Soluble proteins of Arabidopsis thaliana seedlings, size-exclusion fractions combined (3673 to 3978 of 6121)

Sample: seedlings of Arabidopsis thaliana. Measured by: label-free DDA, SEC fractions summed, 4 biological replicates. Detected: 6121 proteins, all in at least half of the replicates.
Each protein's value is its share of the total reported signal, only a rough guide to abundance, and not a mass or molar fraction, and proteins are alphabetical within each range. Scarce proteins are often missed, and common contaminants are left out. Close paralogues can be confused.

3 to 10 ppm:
- AAC2 – ADP,ATP carrier protein 2, mitochondrial [P40941]
- ADF6 – Actin-depolymerizing factor 6 [Q9ZSK2]
- AGT3 – Alanine--glyoxylate aminotransferase 2 homolog 2, mitochondrial [Q94AL9]
- AHL26 – AT-hook motif nuclear-localized protein 26 [Q9SZ70]
- AHP1 – Histidine-containing phosphotransfer protein 1 [Q9ZNV9]
- ALF4 – Aberrant root formation protein 4 [Q84VX3]
- ALY1 – THO complex subunit 4A [Q8L773]
- AP3BA – AP3-complex subunit beta-A [Q9M2T1]
- APR3 – 5'-adenylylsulfate reductase 3, chloroplastic [P92980]
- APRF1 – Protein ANTHESIS POMOTING FACTOR 1 [Q9LYK6]
- APT2 – Adenine phosphoribosyltransferase 2 [Q42563]
- APUM24 – Pumilio homolog 24 [Q9LRZ3]
- ASE1 – Amidophosphoribosyltransferase 1, chloroplastic [Q9SI61]
- AT1G01920 – SET domain-containing protein
- AT1G03230.1 – Eukaryotic aspartyl protease family protein
- At1g03760 – Prefoldin chaperone subunit family protein [AT1G03760]
- AT1G05320 – FUNCTIONS IN: molecular_function unknown
- At1g06960 – U2 small nuclear ribonucleoprotein B'' 2 [Q8H1S6]
- At1g07645 – dessication-induced 1VOC superfamily protein [AT1G07645]
- At1g07830 – ribosomal protein L29 family protein [AT1G07830]
- At1g10490 – RNA cytidine acetyltransferase 1 [Q9XIK4]
- At1g13730 – Nuclear transport factor 2 (NTF2) family protein with RNA binding (RRM-RBD-RNP motifs) domain [AT1G13730]
- At1g15480 – Pentatricopeptide repeat-containing protein At1g15480, mitochondrial [Q9XI21]
- AT1G15790 – unknown protein
- AT1G24240 – Ribosomal protein L19 family protein
- AT1G24340.1 – FAD/NAD(P)-binding oxidoreductase family protein
- AT1G26300 – BSD domain-containing protein
- At1g26750 – unknown protein [AT1G26750]
- At1g29670 – GDSL esterase/lipase At1g29670 [Q9C7N4]
- AT1G34220.2 – Regulator of Vps4 activity in the MVB pathway protein
- AT1G34770.1
- At1g35220 – unknown protein [AT1G35220]
- At1g36320 – unknown protein [AT1G36320]
- At1g44820 – Peptidase M20/M25/M40 family protein [AT1G44820]
- At1g45150 – unknown protein [AT1G45150]
- AT1G53165.2 – Protein kinase superfamily protein
- At1g60690 – Probable aldo-keto reductase 3 [O22707]
- At1g64760 – Glucan endo-1,3-beta-glucosidase 8 [Q6NKW9]
- AT1G65150 – TRAF-like family protein
- At1g65560 – Zinc-binding dehydrogenase family protein [AT1G65560]
- At1g71790 – F-actin-capping protein subunit beta [Q9M9G7]
- At1g72230 – Cupredoxin superfamily protein [AT1G72230]
- At1g73940 – unknown protein [AT1G73940]
- AT1G74530 – unknown protein
- At1g75300 – NmrA-like negative transcriptional regulator family protein [AT1G75300]
- At1g75510 – Transcription initiation factor IIF, beta subunit [AT1G75510]
- AT1G77930 – Chaperone DnaJ-domain superfamily protein
- At2g01630 – Glucan endo-1,3-beta-glucosidase 3 [Q9ZU91]
- At2g04570 – GDSL esterase/lipase At2g04570 [Q9SJB4]
- At2g18510 – RNA-binding (RRM/RBD/RNP motifs) family protein [AT2G18510]
- At2g18900 – Transducin/WD40 repeat-like superfamily protein [AT2G18900]
- AT2G23670.1 – homolog of Synechocystis YCF37
- At2g25430 – Putative clathrin assembly protein At2g25430 [Q8LF20]
- AT2G25730 – unknown protein
- At2g26370 – MD-2-related lipid recognition domain-containing protein [AT2G26370]
- At2g27360 – GDSL esterase/lipase At2g27360 [Q9ZQI3]
- At2g28360 – SIT4 phosphatase-associated family protein [AT2G28360]
- At2g30720 – Thioesterase/thiol ester dehydrase-isomerase superfamily protein [AT2G30720]
- At2g31240 – Tetratricopeptide repeat (TPR)-like superfamily protein [AT2G31240]
- AT2G32650 – RmlC-like cupins superfamily protein
- At2g35605 – SWIB/MDM2 domain superfamily protein [AT2G35605]
- At2g38680 – 5-nucleotidases [AT2G38680]
- At2g47250 – Probable pre-mRNA-splicing factor ATP-dependent RNA helicase DEAH3 [O22899]
- At2g47680 – DExH-box ATP-dependent RNA helicase DExH8 [O22243]
- At3g01800 – Ribosome recycling factor [AT3G01800]
- At3g03610 – ELMO/CED-12 family protein [AT3G03610]
- At3g06035 – Uncharacterized GPI-anchored protein At3g06035 [Q84MC0]
- At3g06530 – Uncharacterized protein At3g06530 [Q9C8Z4]
- At3g07660 – Kinase-related protein of unknown function (DUF1296) [AT3G07660]
- At3g08860 – Alanine--glyoxylate aminotransferase 2 homolog 3, mitochondrial [Q9SR86]
- AT3G11930 – Adenine nucleotide alpha hydrolases-like superfamily protein
- At3g12370 – Ribosomal protein L10 family protein [AT3G12370]
- At3g13560 – Glucan endo-1,3-beta-glucosidase 4 [Q94CD8]
- AT3G16230 – Predicted eukaryotic LigT
- AT3G16565 – alanine-tRNA ligases
- AT3G18035.1 – winged-helix DNA-binding transcription factor family protein
- AT3G18760 – Translation elongation factor EF1B/ribosomal protein S6 family protein
- At3g21300 – RNA methyltransferase family protein [AT3G21300]
- At3g24730 – mRNA splicing factor, thioredoxin-like U5 snRNP [AT3G24730]
- At3g26560 – Probable pre-mRNA-splicing factor ATP-dependent RNA helicase DEAH5 [Q38953]
- At3g45740 – hydrolase family protein / HAD-superfamily protein [AT3G45740]
- At3g46220 – E3 UFM1-protein ligase 1 homolog [Q9LX73]
- AT3G52660.2 – RNA-binding (RRM/RBD/RNP motifs) family protein
- At3g53390 – Transducin/WD40 repeat-like superfamily protein [AT3G53390]
- At3g57790 – Pectin lyase-like superfamily protein [AT3G57790]
- AT3G59650 – mitochondrial ribosomal protein L51/S25/CI-B8 family protein
- At3g61080 – Protein-ribulosamine 3-kinase, chloroplastic [Q9LEW8]
- AT3G62000 – S-adenosyl-L-methionine-dependent methyltransferases superfamily protein
- At3g62240 – RING/U-box superfamily protein [AT3G62240]
- AT4G02120.1 – CTP synthase family protein
- AT4G02850.1 – phenazine biosynthesis PhzC/PhzF family protein
- At4g03150 – unknown protein [AT4G03150]
- At4g11860 – Protein of unknown function (DUF544) [AT4G11860]
- At4g12900 – Gamma interferon responsive lysosomal thiol (GILT) reductase family protein [AT4G12900]
- At4g13330 – S-adenosyl-L-methionine-dependent methyltransferases superfamily protein [AT4G13330]
- At4g14342/At3g23325 – Uncharacterized protein At4g14342 [P58728]
- At4g16510 – YbaK/aminoacyl-tRNA synthetase-associated domain [AT4G16510]
- At4g20930 – Probable 3-hydroxyisobutyrate dehydrogenase, mitochondrial [Q9SUC0]
- AT4G26650 – RNA-binding (RRM/RBD/RNP motifs) family protein
- At4g31570 – Nucleoporin [AT4G31570]
- At4g32050 – neurochondrin family protein [AT4G32050]
- At4g32960 – unknown protein [AT4G32960]
- At4g34290 – SWIB/MDM2 domain superfamily protein [AT4G34290]
- AT4G35500 – Protein kinase superfamily protein
- At4g36680 – Small ribosomal subunit protein mL103 (rPPR7) [Q9M065]
- AT4G39680 – SAP domain-containing protein
- AT5G01400.1 – HEAT repeat-containing protein
- At5g06360 – Ribosomal protein S8e family protein [AT5G06360]
- At5g07860 – HXXXD-type acyl-transferase family protein [AT5G07860]
- AT5G08450.3 – FUNCTIONS IN: molecular_function unknown
- AT5G09770 – Ribosomal protein L17 family protein
- At5g09880 – Splicing factor, CC1-like [AT5G09880]
- AT5G16120 – alpha/beta-Hydrolases superfamily protein
- AT5G16260.1 – RNA binding (RRM/RBD/RNP motifs) family protein
- At5g18200 – ADP-glucose phosphorylase [Q9FK51]
- AT5G20950 – Glycosyl hydrolase family protein
- At5g24165 – unknown protein [AT5G24165]
- AT5G26110 – Protein kinase superfamily protein
- At5g41870 – Pectin lyase-like superfamily protein [AT5G41870]
- AT5G44020.1 – HAD superfamily, subfamily IIIB acid phosphatase
- At5g44710 – Small ribosomal subunit protein mS33 [AT5G44710]
- At5g47890 – NADH dehydrogenase [ubiquinone] 1 alpha subcomplex subunit 2 [Q9FIJ2]
- At5g50840 – Alpha-taxilin-like protein [AT5G50840]
- At5g61220 – LYR family of Fe/S cluster biogenesis protein [AT5G61220]
- AT5G62350.1 – Plant invertase/pectin methylesterase inhibitor superfamily protein
- AT5G64130 – cAMP-regulated phosphoprotein 19-related protein
- At5g64380 – Inositol monophosphatase family protein [AT5G64380]
- AT5G66860.1 – Ribosomal protein L25/Gln-tRNA synthetase, anti-codon-binding domain
- ATG11 – Autophagy-related protein 11 [Q9SUG7]
- ATG18B – Autophagy-related protein 18b [Q8H1Q8]
- AUG3 – AUGMIN subunit 3 [Q0WQE7]
- AUG5 – AUGMIN subunit 5 [Q9FMB4]
- BBR – E3 ubiquitin ligase BIG BROTHER-related [Q9LT17]
- BGLU18 – Beta-D-glucopyranosyl abscisate beta-glucosidase [Q9SE50]
- BOP1 – Ribosome biogenesis protein BOP1 homolog [F4IH25]
- BSH – Chromatin structure-remodeling complex protein BSH [P93045]
- CHLM – Magnesium protoporphyrin IX methyltransferase, chloroplastic [Q9SW18]
- CID12 – Polyadenylate-binding protein-interacting protein 12 [Q9S7N9]
- CK1 – Probable choline kinase 1 [Q9M9H6]
- CML49 – Probable calcium-binding protein CML49 [Q8W4L0]
- COG0212 – 5-formyltetrahydrofolate cyclo-ligase-like protein COG0212 [Q9SRE0]
- CPK6 – Calcium-dependent protein kinase 6 [Q38872]
- CRS2A – Chloroplastic group IIB intron splicing facilitator CRS2-A, chloroplastic [Q9FKN4]
- CRWN4/BCAT5 – Protein CROWDED NUCLEI 4 [Q9FLH0]
- CYP18-1 – Peptidyl-prolyl cis-trans isomerase CYP18-1 [Q9LPC7]
- CYP18-3/CYP19-2 – Peptidyl-prolyl cis-trans isomerase CYP18-3 [P34790]
- CYP26-2 – Peptidyl-prolyl cis-trans isomerase CYP26-2, chloroplastic [F4HTT6]
- CYP65 – Peptidyl-prolyl cis-trans isomerase CYP65 [Q9FJX0]
- CYTB5-C – Cytochrome B5 isoform C [Q9ZNV4]
- DCL4 – Dicer-like protein 4 [P84634]
- DELTA-ADR – AP-3 complex subunit delta [Q9C744]
- DGP3 – DAR GTPase 3, chloroplastic [Q8H1F6]
- DIR14 – Dirigent protein 14 [Q9T019]
- DWA2 – WD repeat-containing protein DWA2 [Q6NPN9]
- EDS1 – Protein EDS1 [Q9SU72]
- EIF4B1 – Eukaryotic translation initiation factor 4B1 [Q9LIN5]
- ELP5 – Elongator complex protein 5 [F4IQJ2]
- EML3 – Protein EMSY-LIKE 3 [F4K2F0]
- ENDO5 – Endonuclease 5 [F4JJL3]
- EREX – PX domain-containing protein EREX [Q9LSB9]
- EULS3 – Ricin B-like lectin EULS3 [Q945P1]
- FATA – Oleoyl-acyl carrier protein thioesterase 1, chloroplastic [Q42561]
- FIP37 – FKBP12-interacting protein of 37 kDa [Q9ZSZ8]
- FOLD1 – Bifunctional protein FolD 1, mitochondrial [A2RVV7]
- GASA1 – Gibberellin-regulated protein 1 [P46689]
- GCD1 – Small ribosomal subunit protein mS75 [Q9LVA9]
- GFAT1 – Glutamine--fructose-6-phosphate aminotransferase [isomerizing] 1 [Q9LIP9]
- GLCNAC1PUT2 – UDP-N-acetylglucosamine diphosphorylase 2 [O64765]
- GNAT9 – GCN5-related N-acetyltransferase 9 [Q8S8E7]
- GRXC5 – Glutaredoxin-C5, chloroplastic [Q8GWS0]
- HDA6 – Histone deacetylase 6 [Q9FML2]
- HEMA1 – Glutamyl-tRNA reductase 1, chloroplastic [P42804]
- HMGB3 – High mobility group B protein 3 [P93047]
- HMGCL – Hydroxymethylglutaryl-CoA lyase, mitochondrial [O81027]
- HMT3 – Homocysteine S-methyltransferase 3 [Q8LAX0]
- HPCA1 – Leucine-rich repeat receptor protein kinase HPCA1 [Q8GZ99]
- HPR3 – Glyoxylate/hydroxypyruvate reductase HPR3 [Q9LE33]
- IQM1 – IQ domain-containing protein IQM1 [O82645]
- IREH1 – Probable serine/threonine protein kinase IREH1 [F4J6F6]
- KEG – E3 ubiquitin-protein ligase KEG [Q9FY48]
- KU70 – ATP-dependent DNA helicase 2 subunit KU70 [Q9FQ08]
- LAC3 – Laccase-3 [Q56YT0]
- LESV – Protein LIKE EARLY STARVATION, chloroplastic [Q5EAH9]
- LHCB1.3 – Chlorophyll a-b binding protein 1, chloroplastic [P04778]
- LIP1P – Lipoyl synthase, chloroplastic [Q8LEE8]
- LRX3 – Leucine-rich repeat extensin-like protein 3 [Q9T0K5]
- LSH10 – Protein LIGHT-DEPENDENT SHORT HYPOCOTYLS 10 [Q9S7R3]
- LTPG6 – Non-specific lipid transfer protein GPI-anchored 6 [F4I082]
- MAG2 – RINT1-like protein MAG2 [Q9STU3]
- MAP1A – Methionine aminopeptidase 1A [Q9SLN5]
- MEE23 – Monolignol oxidoreductase AtBBE-like 15 [O64743]
- MEE40 – Pentatricopeptide repeat-containing protein At3g53700, chloroplastic [Q9LFF1]
- MIP2 – MAG2-interacting protein 2 [Q9FIN7]
- MON1 – Vacuolar fusion protein MON1 homolog [Q9SKN1]
- MORF3 – Multiple organellar RNA editing factor 3, mitochondrial [Q84JZ6]
- MOS4 – Pre-mRNA-splicing factor SPF27 homolog [Q949S9]
- MPK2 – Mitogen-activated protein kinase 2 [Q39022]
- MRL7L – Thioredoxin-like fold domain-containing protein MRL7L, chloroplastic [Q9SKB6]
- MSRB1 – Peptide methionine sulfoxide reductase B1, chloroplastic [Q9C8M2]
- MSRB3 – Peptide methionine sulfoxide reductase B3 [Q9M0Z6]
- MSRB6 – Peptide methionine sulfoxide reductase B6 [Q8GWF4]
- MTERF8 – Transcription termination factor MTERF8, chloroplastic [Q9FK23]
- MTHD – 3-hydroxyacyl-[acyl-carrier-protein] dehydratase, mitochondrial [Q9FJI2]
- MVD2 – Diphosphomevalonate decarboxylase MVD2, peroxisomal [F4JCU3]
- NFD3 – Small ribosomal subunit protein uS11m [Q8VZT8]
- NIH – DExH-box ATP-dependent RNA helicase DExH2 [F4IDQ6]
- NOC2 – Nucleolar complex-associated protein 2 [Q9ZPV5]
- NOP2C – rRNA (cytosine-C(5))-methyltransferase NOP2C [Q84MA1]
- NRPB10 – DNA-directed RNA polymerases II, IV and V subunit 10 [Q8LFJ6]
- NUG2 – Nuclear/nucleolar GTPase 2 [Q9C923]
- NUP85 – Nuclear pore complex protein NUP85 [Q8RXH2]
- PAP15 – Purple acid phosphatase 15 [Q9SFU3]
- PAP18 – Purple acid phosphatase 18 [Q9LJU7]
- PCO4 – Plant cysteine oxidase 4 [Q9SJI9]
- PDIL2-2 – Protein disulfide-isomerase like 2-2 [Q9MAU6]
- PDK – [Pyruvate dehydrogenase (acetyl-transferring)] kinase, mitochondrial [Q9SBJ1]
- PDS5C – Sister chromatid cohesion protein PDS5 homolog C [Q8GUP3]
- PER33 – Peroxidase 33 [P24101]
- PEX19-1 – Peroxisome biogenesis protein 19-1 [Q9SRQ3]
- PFD1 – Prefoldin subunit 1 [Q94AF7]
- PGL4 – Probable 6-phosphogluconolactonase 4 [Q9FIN1]
- PHYLLO – Protein PHYLLO, chloroplastic [Q15KI9]
- POSF21 – Probable transcription factor PosF21 [Q04088]
- PP2A8 – Protein PHLOEM PROTEIN 2-LIKE A8 [Q9FHE9]
- PPA4 – Soluble inorganic pyrophosphatase 4 [Q9LFF9]
- PPC4-2 – Probable protein phosphatase 2C 21 [O81716]
- PRP40A – Pre-mRNA-processing protein 40A [B6EUA9]
- PRS2 – Ribose-phosphate pyrophosphokinase 2, chloroplastic [Q42583]
- PTAC7 – Protein PLASTID TRANSCRIPTIONALLY ACTIVE 7 [Q8VZV9]
- PUX13 – Plant UBX domain-containing protein 13 [Q9C5G7]
- PUX2 – Plant UBX domain-containing protein 2 [Q9ZU93]
- RAR1 – Cysteine and histidine-rich domain-containing protein RAR1 [Q9SE33]
- RAT5/At4g27230/At1g51060 – Histone H2A.6 [Q9LD28]
- RDM4 – RNA-directed DNA methylation 4 [Q8GYP3]
- REIL2 – Cytoplasmic 60S subunit biogenesis factor REI1 homolog 2 [Q9ZQ18]
- RFC4 – Replication factor C subunit 4 [Q93ZX1]
- RH20 – DEAD-box ATP-dependent RNA helicase 20 [Q9C718]
- RH29 – Putative DEAD-box ATP-dependent RNA helicase 29 [O49289]
- RH51 – DEAD-box ATP-dependent RNA helicase 51 [Q9LIH9]
- RH7 – DEAD-box ATP-dependent RNA helicase 7 [Q39189]
- RH8 – DEAD-box ATP-dependent RNA helicase 8 [Q8RXK6]
- RLK902 – Probable inactive receptor kinase RLK902 [Q9LVI6]
- RNR2A – Ribonucleoside-diphosphate reductase small chain A [P50651]
- RNS3 – Ribonuclease 3 [P42815]
- RPI1 – Probable ribose-5-phosphate isomerase 1 [Q9C998]
- RPL21M – Large ribosomal subunit protein bL21m [Q8L9A0]
- RPL26B – Large ribosomal subunit protein uL24y [Q9FJX2]
- RPL31C – Large ribosomal subunit protein eL31x [P51420]
- RPL7A – Large ribosomal subunit protein uL30z [Q9SAI5]
- RPP3A – Large ribosomal subunit protein P3z [Q9SVZ6]
- RPS11B – Small ribosomal subunit protein uS17y [O65569]
- RPS12 – Small ribosomal subunit protein uS12m [P92532]
- RPS13B – Small ribosomal subunit protein uS15y [P59224]
- RPS15AE – Small ribosomal subunit protein uS8my [Q9M0E0]
- RPT2A – 26S proteasome regulatory subunit 4 homolog A [Q9SZD4]
- RRP46 – Exosome complex exonuclease RRP46 homolog [Q9LX74]
- RRP6L2 – Protein RRP6-like 2 [A9LLI7]
- RS2Z33 – Serine/arginine-rich splicing factor RS2Z33 [Q8VYA5]
- RTNLB3 – Reticulon-like protein B3 [Q9SH59]
- SAG13 – Senescence-associated protein 13 [Q9ZW18]
- SDR3a – Short-chain dehydrogenase reductase 3a [O80713]
- SF1 – Splicing factor-like protein 1 [Q9LU44]
- SH3P2 – SH3 domain-containing protein 2 [Q8VWF1]
- SKIP16 – F-box protein SKIP16 [Q9LND7]
- SMD3A – Small nuclear ribonucleoprotein SmD3a [Q9S7E6]
- SPPL3 – Signal peptide peptidase-like 3 [Q4V3B8]
- STR17 – Rhodanese-like domain-containing protein 17 [F4IPI4]
- SUVH9 – Histone-lysine N-methyltransferase family member SUVH9 [Q9T0G7]
- SYD – Chromatin structure-remodeling complex protein SYD [F4IHS2]
- TEB – Protein TEEBE [O22940]
- TFCE – Tubulin-folding cofactor E [Q8GRL7]
- TIC22 – Protein TIC 22, chloroplastic [Q9SZB2]
- TMK3 – Receptor-like kinase TMK3 [Q9SIT1]
- TOZ – Protein TORMOZ EMBRYO DEFECTIVE [Q9LFE2]
- TRM112B – Multifunctional methyltransferase subunit TRM112 homolog B [Q9C9R3]
- TRX2 – Thioredoxin H2 [Q38879]
- U2AF35B/U2AF35A – Splicing factor U2af small subunit B [Q9FMY5]
- UBC19 – Ubiquitin-conjugating enzyme E2 19 [Q9LJZ5]
- UBP9 – Ubiquitin carboxyl-terminal hydrolase 9 [Q93Y01]
- UGE4 – UDP-glucose 4-epimerase 4 [Q9C7W7]
- UGLYAH – (S)-ureidoglycine aminohydrolase [Q8GXV5]
- UGT84A2 – UDP-glycosyltransferase 84A2 [Q9LVF0]
- UGT86A1 – UDP-glycosyltransferase 86A1 [Q9SJL0]
- UPM1 – S-adenosyl-L-methionine-dependent uroporphyrinogen III methyltransferase, chloroplastic [Q42606]
- UXS2 – UDP-glucuronic acid decarboxylase 2 [Q9LZI2]
- UXS6 – UDP-glucuronic acid decarboxylase 6 [Q9ZV36]
- VPS33 – Vacuolar protein-sorting-associated protein 33 homolog [Q94KJ7]
- VRN1 – B3 domain-containing transcription factor VRN1 [Q8L3W1]
- WDL4 – Protein WVD2-like 4 [Q9SJ62]
- XCT – Protein XAP5 CIRCADIAN TIMEKEEPER [Q8H110]
- XTH23 – Probable xyloglucan endotransglucosylase/hydrolase protein 23 [Q38910]
- XTH32 – Probable xyloglucan endotransglucosylase/hydrolase protein 32 [Q9SJL9]
- XTH9 – Xyloglucan endotransglucosylase/hydrolase protein 9 [Q8LDW9]
- YIP4B – Protein YIP4b [Q93VH1]
- YKT61 – VAMP-like protein YKT61 [Q9ZRD6]

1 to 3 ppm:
- AFB2 – Protein AUXIN SIGNALING F-BOX 2 [Q9LW29]
- At1g17490 – unknown protein [AT1G17490]
- At1g26170 – ARM repeat superfamily protein [AT1G26170]
- At1g30820 – CTP synthase family protein [AT1G30820]
- At1g59520 – (thale cress) hypothetical protein [AT1G59520]
- AT5G59730 – exocyst subunit exo70 family protein H7
- DRT111 – DNA-damage-repair/toleration protein 111 [P42698]
- MIOX2 – Inositol oxygenase 2 [O82200]
- NUDT20 – Nudix hydrolase 20, chloroplastic [Q8VXZ0]
- PES1 – Phytyl ester synthase 1, chloroplastic [Q9ZVN2]
- RNL – tRNA ligase 1 [Q0WL81]